Fagopyritol A1

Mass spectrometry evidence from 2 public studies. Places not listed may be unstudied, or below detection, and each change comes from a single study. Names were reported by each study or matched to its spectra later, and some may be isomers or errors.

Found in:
• seed (Lens culinaris): 1 study
• seed (Vigna unguiculata): 1 study

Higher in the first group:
• seeds of Lens culinaris cv. Anicia; early imbibition at 25°C (12 h) vs dry seeds: 2.3× (n=3)
• seeds of Lens culinaris cv. Anicia; early imbibition at 30°C (8 h) vs dry seeds: 2.6× (n=3)